**Proteome of Streptomyces sp. MBT42 grown on nutrient agar (rows 1–287 of 1437)**

Streptomyces sp. MBT42 is a soil actinomycete isolated in France. Its antibacterial activity rises when catechol-containing compounds are added to its growth medium. Here the whole biomass of the strain was harvested after five days of growth on nutrient agar plates with no added compound. This untreated culture serves as the baseline for comparisons with treated cultures.

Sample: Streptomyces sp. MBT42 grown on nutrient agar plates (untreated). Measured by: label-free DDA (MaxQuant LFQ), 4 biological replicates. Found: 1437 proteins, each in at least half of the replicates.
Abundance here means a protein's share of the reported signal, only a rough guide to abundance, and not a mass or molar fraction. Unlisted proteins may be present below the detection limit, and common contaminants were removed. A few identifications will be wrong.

Prokka_06934 (Thiazole synthase): 39000 ppm; Prokka_06263 (60 kDa chaperonin 2): 20000 ppm; Prokka_01408 (hypothetical protein): 19000 ppm; Prokka_01615 (Catalase-peroxidase): 18000 ppm; Prokka_00793 (Superoxide dismutase): 16000 ppm; Prokka_07564 (Trypsin-like protease): 15000 ppm; Prokka_03062 (Oligopeptide-binding protein OppA): 14000 ppm; Prokka_03689 (Phosphate-binding protein PstS 3): 11000 ppm; Prokka_00836 (Elongation factor Tu-1): 9300 ppm.
Prokka_06138 (Putative DNA-binding proteinA): 8900 ppm; Prokka_00779 (Ribosome-recycling factor): 8500 ppm; Prokka_01100 (Tellurium resistance protein TerD): 7900 ppm; Prokka_04055 (Glyceraldehyde-3-phosphate dehydrogenase): 7900 ppm; Prokka_01489 (CRP-like cAMP-activated global transcriptional regulator): 7900 ppm; Prokka_06218 (Putative hydrolase): 7600 ppm; Prokka_04640 (putative delta-1-pyrroline-5-carboxylate dehydrogenase): 7100 ppm; Prokka_04889 (N-acetylmuramoyl-L-alanine amidase): 7100 ppm; Prokka_03083 (ATP synthase subunit beta): 7100 ppm.
Prokka_01306 (putative thioredoxin reductase): 6400 ppm; Prokka_06283 (hypothetical protein): 6000 ppm; Prokka_06933 (Putative protein methyltransferase): 5600 ppm; Prokka_04512 (leucine ABC transporter subunit substrate-binding protein LivK): 5400 ppm; Prokka_00835 (Elongation factor G): 5300 ppm; Prokka_05668 (Aldehyde dehydrogenase family 3 member B1): 5200 ppm; Prokka_05111 (Glutamate-binding protein): 5200 ppm; Prokka_03374 (4-hydroxy-tetrahydrodipicolinate synthase): 5000 ppm; Prokka_00331 (50S ribosomal protein L7/L12): 4900 ppm.
Prokka_00430 (x-prolyl-dipeptidyl aminopeptidase): 4900 ppm; Prokka_02967 (60 kDa chaperonin 1): 4900 ppm; Prokka_04708 (DNA-binding protein HU 1): 4900 ppm; Prokka_05344 (Tellurium resistance protein TerE): 4800 ppm; Prokka_04967 (50S ribosomal protein L19): 4700 ppm; Prokka_03309 (Subtilisin BL): 4700 ppm; Prokka_00868 (DNA-directed RNA polymerase subunit alpha): 4500 ppm; Prokka_01354 (Isonitrile hydratase): 4500 ppm; Prokka_00853 (50S ribosomal protein L5): 4500 ppm.
Prokka_00330 (50S ribosomal protein L10): 4500 ppm; Prokka_00873 (50S ribosomal protein L13): 4400 ppm; Prokka_04849 (30S ribosomal protein S4): 4400 ppm; Prokka_00834 (30S ribosomal protein S7): 4400 ppm; Prokka_04835 (Transglutaminase-activating metalloprotease): 4300 ppm; Prokka_00874 (30S ribosomal protein S9): 4300 ppm; Prokka_02557 (Alpha-glucosides-binding periplasmic protein AglE): 4200 ppm; Prokka_03667 (Dihydrolipoyl dehydrogenase, mitochondrial): 4100 ppm; Prokka_01178 (Proteasome subunit alpha): 4000 ppm.
Prokka_06661 (Adenosylhomocysteinase): 3900 ppm; Prokka_03668 (Dihydrolipoyllysine-residue succinyltransferase component of 2-oxoglutarate dehydrogenase complex): 3900 ppm; Prokka_03823 (ATP-dependent Clp protease ATP-binding subunit ClpC1): 3900 ppm; Prokka_07224 (hypothetical protein): 3800 ppm; Prokka_00856 (50S ribosomal protein L6): 3800 ppm; Prokka_03559 (50S ribosomal protein L20): 3800 ppm; Prokka_00840 (30S ribosomal protein S10): 3600 ppm; Prokka_00616 (Putative cystathionine beta-synthase): 3600 ppm; Prokka_06997 (Isocitrate dehydrogenase): 3600 ppm.
Prokka_01252 (PEP-dependent dihydroxyacetone kinase, dihydroxyacetone-binding subunit DhaK): 3500 ppm; Prokka_02566 (Bacterioferritin): 3400 ppm; Prokka_01870 (putative proteinc): 3400 ppm; Prokka_03413 (30S ribosomal protein S1): 3400 ppm; Prokka_01878 (Single-stranded DNA-binding protein 1): 3400 ppm; Prokka_05304 (Heme-binding protein A): 3300 ppm; Prokka_01325 (ATP-dependent Clp protease proteolytic subunit 1): 3300 ppm; Prokka_05769 (putative mannose-1-phosphate guanylyltransferase 2): 3200 ppm; Prokka_03375 (4-hydroxyproline 2-epimerase): 3200 ppm.
Prokka_00849 (50S ribosomal protein L29): 3200 ppm; Prokka_04538 (Rhodocoxin reductase): 3200 ppm; Prokka_05657 (hypothetical protein): 3200 ppm; Prokka_00885 (Aconitate hydratase A): 3200 ppm; Prokka_04234 (Tricorn protease-interacting factor F3): 3100 ppm; Prokka_05137 (Dihydrolipoyl dehydrogenase): 3100 ppm; Prokka_00866 (30S ribosomal protein S13): 3100 ppm; Prokka_01181 (Pup--protein ligase): 3000 ppm; Prokka_05722 (hypothetical protein): 2900 ppm.
Prokka_00328 (50S ribosomal protein L1): 2900 ppm; Prokka_05540 (putative transcriptional regulatory protein): 2900 ppm; Prokka_03511 (Peroxiredoxin OsmC): 2900 ppm; Prokka_04890 (Protein SrpI): 2900 ppm; Prokka_01776 (3-succinoylsemialdehyde-pyridine dehydrogenase): 2800 ppm; Prokka_05750 (Protein SrpI): 2800 ppm; Prokka_06017 (Alanine dehydrogenase): 2700 ppm; Prokka_02639 (Polyribonucleotide nucleotidyltransferase): 2700 ppm; Prokka_03537 (Putative ABC transporter substrate-binding lipoprotein YhfQ): 2700 ppm.
Prokka_05259 (Putative phosphoserine aminotransferase): 2700 ppm; Prokka_05568 (Cystathionine gamma-synthase): 2700 ppm; Prokka_01399 (helix-turn-helix protein): 2700 ppm; Prokka_01714 (Chaperone protein DnaK): 2700 ppm; Prokka_01880 (50S ribosomal protein L9): 2600 ppm; Prokka_03365 (Aminopeptidase N): 2600 ppm; Prokka_00869 (50S ribosomal protein L17): 2600 ppm; Prokka_04801 (hypothetical protein): 2600 ppm; Prokka_02638 (30S ribosomal protein S15): 2600 ppm.
Prokka_01357 (Periplasmic solute binding protein family protein): 2500 ppm; Prokka_01174 (Proteasome-associated ATPase): 2500 ppm; Prokka_04056 (Phosphoglycerate kinase): 2500 ppm; Prokka_00332 (DNA-directed RNA polymerase subunit beta): 2500 ppm; Prokka_00847 (30S ribosomal protein S3): 2500 ppm; Prokka_06178 (Subtilisin inhibitor-like protein 15): 2400 ppm; Prokka_00323 (Aspartate aminotransferase): 2400 ppm; Prokka_01950 (Peptidyl-prolyl cis-trans isomerase): 2400 ppm; Prokka_05312 (Serine hydroxymethyltransferase): 2400 ppm.
Prokka_00860 (50S ribosomal protein L15): 2300 ppm; Prokka_00858 (30S ribosomal protein S5): 2300 ppm; Prokka_00842 (50S ribosomal protein L4): 2300 ppm; Prokka_01013 (Citrate synthase 1): 2300 ppm; Prokka_01829 (putative carboxypeptidase S-like 2): 2200 ppm; Prokka_04153 (Transaldolase 2): 2100 ppm; Prokka_07145 (Malate dehydrogenase): 2100 ppm; Prokka_05125 (Xaa-Pro aminopeptidase 1): 2100 ppm; Prokka_06724 (Translation initiation factor IF-2): 2000 ppm.
Prokka_00333 (DNA-directed RNA polymerase subunit beta): 2000 ppm; Prokka_00857 (50S ribosomal protein L18): 2000 ppm; Prokka_00725 (Putative 3-oxopropanoate dehydrogenase): 2000 ppm; Prokka_03212 (Ornithine aminotransferase): 2000 ppm; Prokka_01301 (Glutamate racemase): 2000 ppm; Prokka_00782 (30S ribosomal protein S2): 2000 ppm; Prokka_01485 (Protein TCP17): 2000 ppm; Prokka_03086 (ATP synthase subunit delta): 2000 ppm; Prokka_03557 (Translation initiation factor IF-3): 1900 ppm.
Prokka_01946 (Protein ABHD11): 1900 ppm; Prokka_01412 (S-adenosylmethionine synthase): 1900 ppm; Prokka_00327 (50S ribosomal protein L11): 1900 ppm; Prokka_02149 (Alanine--glyoxylate aminotransferase 2, mitochondrial): 1800 ppm; Prokka_02498 (putative acetyl-CoA acetyltransferase): 1800 ppm; Prokka_01613 (putative thiol peroxidase): 1800 ppm; Prokka_03666 (putative cytosol aminopeptidase): 1800 ppm; Prokka_03085 (ATP synthase subunit alpha): 1800 ppm; Prokka_00846 (50S ribosomal protein L22): 1700 ppm.
Prokka_06187 (Putative aldehyde dehydrogenase YfmT): 1700 ppm; Prokka_02148 (N-carbamoylputrescine amidase): 1700 ppm; Prokka_01794 (Lipase 1): 1700 ppm; Prokka_02647 (Ribonuclease J): 1700 ppm; Prokka_04232 (ATP synthase subunit b): 1700 ppm; Prokka_02398 (putative UDP-glucose epimerase YtcB): 1700 ppm; Prokka_05988 (F420-dependent NADP reductase): 1700 ppm; Prokka_00850 (30S ribosomal protein S17): 1700 ppm; Prokka_01299 (dTDP-6-deoxy-L-talose 4-dehydrogenase (NAD(P)(+))): 1600 ppm.
Prokka_00852 (50S ribosomal protein L24): 1600 ppm; Prokka_05250 (scyllo-inositol 2-dehydrogenase (NAD(+))): 1600 ppm; Prokka_00769 (putative aminotransferase): 1500 ppm; Prokka_04548 (Xaa-Pro aminopeptidase 2): 1500 ppm; Prokka_04152 (Transketolase): 1500 ppm; Prokka_06776 (2-amino-3-ketobutyrate coenzyme A ligase): 1500 ppm; PROKKA_00721 (putative enoyl-CoA hydratase echA8): 1500 ppm; Prokka_01324 (ATP-dependent Clp protease proteolytic subunit 2): 1500 ppm; Prokka_00719 (5-methyltetrahydropteroyltriglutamate-- homocysteine methyltransferase): 1500 ppm.
Prokka_01099 (Tellurium resistance protein TerD): 1500 ppm; Prokka_01704 (putative N-succinyldiaminopimelate aminotransferase DapC): 1500 ppm; Prokka_00422 (Glycine--tRNA ligase): 1500 ppm; Prokka_02193 (Tellurium resistance protein TerE): 1500 ppm; Prokka_00404 (NADH-quinone oxidoreductase subunit G): 1500 ppm; Prokka_00823 (hypothetical protein): 1400 ppm; Prokka_01657 (Aspartokinase): 1400 ppm; Prokka_02869 (putative thioredoxin reductase): 1400 ppm; Prokka_04908 (Glutamine-binding periplasmic protein): 1400 ppm.
Prokka_07309 (Aminopeptidase N): 1400 ppm; Prokka_04756 (Phosphoenolpyruvate carboxykinase): 1400 ppm; Prokka_05121 (SEC-C motif): 1400 ppm; Prokka_05672 (3-methyl-2-oxobutanoate dehydrogenase subunit alpha): 1400 ppm; Prokka_02107 (Pyruvate kinase): 1400 ppm; Prokka_06604 (putative arabinose-binding protein): 1400 ppm; Prokka_03021 (Monocarboxylate transport permease protein): 1400 ppm; Prokka_00747 (4-aminobutyrate aminotransferase): 1400 ppm; Prokka_01697 (Fructose-bisphosphate aldolase): 1400 ppm.
Prokka_06330 (Inosine-5-monophosphate dehydrogenase): 1300 ppm; Prokka_00904 (hypothetical protein): 1300 ppm; Prokka_00897 (hypothetical protein): 1300 ppm; Prokka_06930 (Group 2 truncated hemoglobin YjbI): 1300 ppm; Prokka_06648 (hypothetical protein): 1300 ppm; Prokka_00845 (30S ribosomal protein S19): 1300 ppm; Prokka_01856 (3-hydroxybutyrate dehydrogenase type 2): 1300 ppm; Prokka_04994 (Pyruvate, phosphate dikinase): 1300 ppm; Prokka_07216 (putative protein YuaG): 1300 ppm.
Prokka_01437 (Short-chain reductase protein NovJ): 1300 ppm; Prokka_02150 (D-hydantoinase): 1300 ppm; Prokka_03318 (putative acetoacetate decarboxylase): 1300 ppm; Prokka_01182 (FK506-binding protein): 1300 ppm; Prokka_06334 (Glycerol-3-phosphate dehydrogenase 2): 1300 ppm; Prokka_06553 (Phosphotransferase enzyme family protein): 1300 ppm; Prokka_07357 (4-hydroxyphenylpyruvate dioxygenase): 1300 ppm; Prokka_04647 (Ketol-acid reductoisomerase): 1300 ppm; Prokka_06071 (Trans-aconitate 2-methyltransferase): 1200 ppm.
Prokka_01023 (Putative 3-oxopropanoate dehydrogenase): 1200 ppm; Prokka_01302 (5-(hydroxymethyl)furfural oxidase): 1200 ppm; Prokka_05128 (putative protein YcnI): 1200 ppm; Prokka_07176 (Succinyl-CoA ligase): 1200 ppm; Prokka_05265 (putative oxidoreductase YrpG): 1200 ppm; Prokka_03281 (hypothetical protein): 1200 ppm; Prokka_03696 (Mycothiol acetyltransferase): 1200 ppm; Prokka_05602 (NAD-specific glutamate dehydrogenase): 1200 ppm; Prokka_00767 (Gamma-aminobutyraldehyde dehydrogenase): 1200 ppm.
Prokka_01575 (transcriptional regulator PhoU): 1200 ppm; Prokka_01694 (hypothetical protein): 1200 ppm; Prokka_04426 (putative zinc protease): 1200 ppm; Prokka_00631 (Enolase): 1200 ppm; Prokka_02151 (5,10-methylenetetrahydromethanopterin reductase): 1100 ppm; Prokka_02488 (hypothetical protein): 1100 ppm; Prokka_01547 (Aspartate--tRNA ligase): 1100 ppm; Prokka_03493 (hypothetical protein): 1100 ppm; Prokka_06619 (Alpha-1,4-glucan:maltose-1-phosphate maltosyltransferase 1): 1100 ppm.
Prokka_00199 (putative protein ORF5B): 1100 ppm; Prokka_06533 (Phosphoribosylamine--glycine ligase): 1100 ppm; Prokka_00883 (putative ABC transporter extracellular-binding protein YurO): 1100 ppm; Prokka_00621 (hypothetical protein): 1100 ppm; Prokka_00529 (hypothetical protein): 1100 ppm; Prokka_04521 (2,3-cyclic-nucleotide 2-phosphodiesterase/3-nucleotidase): 1100 ppm; Prokka_01103 (Pyruvate dehydrogenase E1 component): 1100 ppm; PROKKA_00791 (Aminopeptidase N): 1100 ppm; Prokka_00401 (NADH-quinone oxidoreductase subunit D 2): 1100 ppm.
Prokka_03855 (Pseudouridine-5-phosphate glycosidase): 1100 ppm; Prokka_04211 (Bromoperoxidase-catalase): 1000 ppm; Prokka_00806 (Trigger factor): 1000 ppm; Prokka_03234 (Succinate dehydrogenase/fumarate reductase, cytochrome b subunit): 1000 ppm; Prokka_06278 (Elongation factor 4): 1000 ppm; Prokka_02633 (WXG100 family type VII secretion target): 1000 ppm; Prokka_03232 (Succinate dehydrogenase iron-sulfur subunit): 990 ppm; Prokka_04770 (Cell division protein FtsZ): 990 ppm; Prokka_03669 (Late blight resistance protein R1-A): 970 ppm.
Prokka_02699 (M48 family peptidase): 960 ppm; Prokka_01183 (FK506-binding protein): 960 ppm; Prokka_07154 (Universal stress proteinc): 950 ppm; Prokka_04328 (3-methyl-2-oxobutanoate dehydrogenase subunit alpha): 950 ppm; Prokka_02597 (Ubiquinol-cytochrome c reductase cytochrome b subunit): 950 ppm; Prokka_06543 (Short-chain-enoyl-CoA hydratase): 950 ppm; Prokka_00843 (50S ribosomal protein L23): 950 ppm; Prokka_01497 (Acetyl-coenzyme A synthetase): 950 ppm; Prokka_02142 (Gamma-glutamyltranspeptidase small chain): 940 ppm.
Prokka_01825 (S-(hydroxymethyl)mycothiol dehydrogenase): 940 ppm; Prokka_02238 (putative lipoprotein YufN): 930 ppm; Prokka_03567 (3-hydroxybutyryl-CoA dehydrogenase): 920 ppm; Prokka_07345 (D-alanyl-D-alanine carboxypeptidase): 910 ppm; Prokka_07018 (N-substituted formamide deformylase): 900 ppm; Prokka_01297 (Sulfur carrier protein CysO sulfurtransferase): 890 ppm; Prokka_05348 (3-hydroxyacyl-CoA dehydrogenase type-2): 890 ppm; Prokka_04183 (hypothetical protein): 890 ppm; Prokka_00894 (putative ATP-dependent helicase YqhH): 890 ppm.
Prokka_05478 (Non-heme bromoperoxidase BPO-A2): 880 ppm; Prokka_06922 (AAA domain (dynein-related subfamily)): 880 ppm; Prokka_02072 (Ornithine carbamoyltransferase): 870 ppm; Prokka_01875 (Lipid II:glycine glycyltransferase): 870 ppm; Prokka_01966 (hydrolase CocE/NonD family protein): 870 ppm; Prokka_05776 (Putative nosiheptide resistance regulatory protein): 860 ppm; Prokka_03328 (Cytochrome bd ubiquinol oxidase subunit 1): 860 ppm; Prokka_03299 (Metalloprotease MTH_856): 860 ppm; Prokka_04287 (heat-inducible protein): 850 ppm.
Prokka_02248 (hypothetical protein): 840 ppm; Prokka_07528 (hypothetical protein): 840 ppm; Prokka_02968 (10 kDa chaperonin): 840 ppm; Prokka_00968 (hypothetical protein): 840 ppm; Prokka_00290 (putative nucleotide-binding protein): 840 ppm; Prokka_06864 (putative protein, coenzyme F420 biosynthesis associated): 830 ppm; PROKKA_00781 (Elongation factor Ts): 830 ppm; Prokka_06233 (DNA binding domain, excisionase family): 820 ppm; Prokka_04750 (Dihydrolipoyllysine-residue acetyltransferase component of pyruvate dehydrogenase complex): 820 ppm.
Prokka_03595 (putative proteinc): 810 ppm; Prokka_05110 (Glutamate transport ATP-binding protein GluA): 810 ppm; PROKKA_00833 (30S ribosomal protein S12): 810 ppm; Prokka_03067 (Oligopeptide-binding protein OppA): 800 ppm; Prokka_03233 (Succinate dehydrogenase flavoprotein subunit): 800 ppm; Prokka_02357 (6-phosphogluconate dehydrogenase, NAD(+)-dependent, decarboxylating): 800 ppm; Prokka_04842 (putative protein/MSMEI_2664): 800 ppm; Prokka_04330 (Dihydrolipoyllysine-residue acetyltransferase component of pyruvate dehydrogenase complex): 790 ppm; Prokka_02882 (Anthracycline biosynthesis protein DnrV): 790 ppm.
Prokka_00410 (NADH-quinone oxidoreductase subunit M): 790 ppm; Prokka_05243 (6,7-dimethyl-8-ribityllumazine synthase): 790 ppm; Prokka_01161 (Glycerol kinase 1): 790 ppm; Prokka_00844 (50S ribosomal protein L2): 780 ppm; Prokka_06507 (sensory histidine kinase CreC): 780 ppm; Prokka_07562 (Tellurium resistance protein TerZ): 780 ppm; Prokka_01919 (DNA-binding protein HU 2): 780 ppm; Prokka_05544 (putative proteinc): 780 ppm; Prokka_05734 (HTH-type transcriptional regulator CdhR): 780 ppm.
Prokka_06785 (putative sulfite oxidase, mitochondrial): 770 ppm; Prokka_00861 (Protein translocase subunit SecY): 770 ppm; Prokka_07059 (hypothetical protein): 770 ppm; Prokka_06009 (hypothetical protein): 770 ppm; Prokka_03301 (Putative modulator of DNA gyrase): 770 ppm; Prokka_01177 (Proteasome subunit beta 2): 770 ppm; Prokka_01359 (Acetyl-CoA:oxalate CoA-transferase): 760 ppm; Prokka_00851 (50S ribosomal protein L14): 740 ppm; Prokka_07177 (Succinyl-CoA ligase): 740 ppm.
Prokka_00993 (Guanidinobutyrase): 740 ppm; Prokka_04061 (Glucose-6-phosphate isomerase): 730 ppm; Prokka_05908 (putative protein YjqA): 730 ppm; Prokka_07040 (putative protein_c): 730 ppm; Prokka_00807 (ATP-dependent Clp protease proteolytic subunit 1): 730 ppm; Prokka_06861 (ATP-dependent zinc metalloprotease FtsH): 730 ppm; Prokka_00987 (Arginine--tRNA ligase): 720 ppm; Prokka_04606 (N5-carboxyaminoimidazole ribonucleotide mutase): 720 ppm.

Oxidative-stress enzymes rank near the top alongside thiazole synthase and the chaperonin GroEL, namely catalase-peroxidase and superoxide dismutase. Secreted or surface proteins are also prominent, including a trypsin-like protease, subtilisin and substrate-binding proteins of ABC transporters such as OppA and PstS. Many of the genome's proteins carry only automated annotations, and some are listed as hypothetical.